## TG 20:2_32:1

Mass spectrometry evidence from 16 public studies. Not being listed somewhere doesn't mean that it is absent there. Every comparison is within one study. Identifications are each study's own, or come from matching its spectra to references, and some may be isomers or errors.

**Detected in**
blood plasma (Homo sapiens)  4 studies
liver (Mus musculus)  2 studies
blood serum (Homo sapiens)  1 study
umbilical cord blood plasma (Homo sapiens)  1 study
MCF-7 cells (Homo sapiens)  1 study
T-47D cells (Homo sapiens)  1 study
A549 cells (Homo sapiens)  1 study
T3M4 cells (Homo sapiens)  1 study
bone marrow-derived macrophages (Mus musculus)  1 study
liver tumor (Mus musculus)  1 study
blood plasma (Mus musculus)  1 study
white adipose tissue (Myotis lucifugus)  1 study
liver (Rattus norvegicus)  1 study

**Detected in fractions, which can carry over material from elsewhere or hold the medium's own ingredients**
SH-SY5Y cells, endolysosomes (Homo sapiens)  1 study

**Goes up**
plasma of mice bearing WM47 human melanoma xenografts | long-chain triglyceride ketogenic diet vs control diet | 2.3x (n=7)
bone marrow-derived macrophages from male C57BL/6J mice | TLR2 ligand (48 h) vs no ligand, both preloaded with acetylated LDL | 2.4x (n=4)
bone marrow-derived macrophages from male C57BL/6J mice | TLR3 ligand (48 h) vs no ligand, both preloaded with acetylated LDL | 5x (n=4)
bone marrow-derived macrophages from male C57BL/6J mice | TLR4 ligand (48 h) vs no ligand, both preloaded with acetylated LDL | 7.7x (n=4)
bone marrow-derived macrophages from male C57BL/6J mice | TLR7 ligand (48 h) vs no ligand, both preloaded with acetylated LDL | 7.6x (n=4)
bone marrow-derived macrophages from male C57BL/6J mice | TLR9 ligand (48 h) vs no ligand, both preloaded with acetylated LDL | 3.4x (n=4)
bone marrow-derived macrophages differentiated in culture from C57BL/6J mice | TLR3 ligand (24 h) vs untreated | 2.7x (n=4)
bone marrow-derived macrophages differentiated in culture from C57BL/6J mice | TLR2 ligand (48 h) vs untreated | 2.2x (n=4)
bone marrow-derived macrophages differentiated in culture from C57BL/6J mice | TLR3 ligand (48 h) vs untreated | 17x (n=4)
bone marrow-derived macrophages differentiated in culture from C57BL/6J mice | TLR4 ligand (48 h) vs untreated | 7x (n=4); this study has 2 more such comparisons
bone marrow-derived macrophages from C57BL/6J mice | TLR2 ligand (48 h) vs untreated | 2.6x (n=4)
bone marrow-derived macrophages from C57BL/6J mice | TLR3 ligand (48 h) vs untreated | 28x (n=4)
bone marrow-derived macrophages from C57BL/6J mice | TLR4 ligand (48 h) vs untreated | 9.7x (n=4)
bone marrow-derived macrophages from C57BL/6J mice | TLR7 ligand (48 h) vs untreated | 8.2x (n=4); this study has 2 more such comparisons
bone marrow-derived macrophages from C57BL/6J mice, wild-type | interferon-gamma vs untreated | 2x (n=4)
bone marrow-derived macrophages from C57BL/6J mice, wild-type | TLR3 ligand vs untreated | 7x (n=4)
bone marrow-derived macrophages from C57BL/6J mice, wild-type | TLR4 ligand vs untreated | 2.8x (n=4)
bone marrow-derived macrophages from C57BL/6J mice, wild-type | TLR4 ligand plus interferon-gamma vs untreated | 8.8x (n=4); this study has 3 more such comparisons
liver of adult male C57BL/6N mice | high fat diet vs control diet, both PBS injected | 5.4x (n=4)
liver of adult male mice | chronic 10% CCl4 vs olive oil control | 1.7x (n=6)
human MCF-7 breast cancer cells | palbociclib (200 nM, 7 days) vs DMSO | 1.6x (n=4)
human MCF-7 breast cancer cells | giredestrant plus palbociclib (7 days) vs DMSO | 2.7x (n=4)

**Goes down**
human T-47D breast cancer cells | giredestrant plus palbociclib (7 days) vs DMSO | 1.9x (n=4)